**Glycine max GLYMA_10G156900 (phosphoribosylamine--glycine ligase)**

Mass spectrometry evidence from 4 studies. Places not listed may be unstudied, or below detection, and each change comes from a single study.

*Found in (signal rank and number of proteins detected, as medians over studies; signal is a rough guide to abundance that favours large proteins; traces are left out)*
- miso (microbial community with Glycine max) — rank 610 of 1200 (1 study)
- root — rank 1500 of 5500 (1 study)
- radicle — rank 1900 of 3100 (1 study)
- leaf — rank 3000 of 7200 (1 study)